== PC 46:1 ==

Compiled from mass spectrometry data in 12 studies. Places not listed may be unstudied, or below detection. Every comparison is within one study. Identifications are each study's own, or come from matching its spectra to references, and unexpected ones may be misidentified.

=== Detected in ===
- sciatic nerve (Mus musculus) | 3 studies
- cerebellum (Mus musculus) | 2 studies
- medulla (Mus musculus) | 2 studies
- midbrain (Mus musculus) | 2 studies
- pons (Mus musculus) | 2 studies
- thalamus (Mus musculus) | 2 studies
- 22Rv1 cells (Homo sapiens) | 1 study
- blood plasma (Homo sapiens) | 1 study
- HEK293T cells (Homo sapiens) | 1 study
- blood (Homo sapiens) | 1 study
- RCC4 cells (Homo sapiens) | 1 study
- brain (Mus musculus) | 1 study
- retina (Mus musculus) | 1 study
- blood plasma (Mus musculus) | 1 study
- kidney (Mus musculus) | 1 study
- dorsal root ganglion (Mus musculus) | 1 study
- hypothalamus (Mus musculus) | 1 study
- olfactory bulb (Mus musculus) | 1 study

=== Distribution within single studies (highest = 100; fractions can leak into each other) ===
- Mus musculus: medulla 100, pons 74, cerebellum 29, midbrain 28, down to hippocampus 1

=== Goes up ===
- HCMV infection vs mock infection, 48 h post-infection — human foreskin fibroblast (HFF) cells grown to confluence and serum-starved — 6.7× (n=3)
- HCMV infection vs mock infection, 72 h post-infection — human foreskin fibroblast (HFF) cells grown to confluence and serum-starved — 31× (n=3)
- HCMV infection vs mock infection, 96 h post-infection — human foreskin fibroblast (HFF) cells grown to confluence and serum-starved — 28× (n=3)
- HCMV infection vs mock infection, 120 h post-infection — human foreskin fibroblast (HFF) cells grown to confluence and serum-starved — 30× (n=3)

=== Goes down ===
- db/db diabetic vs db/m control — sciatic nerve of mice — 1.5× (n=10)

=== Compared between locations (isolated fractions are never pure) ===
- cerebellum vs cerebral cortex — brain regions of 92-week-old wild-type C57BL/6N mice — 17× higher (n=16)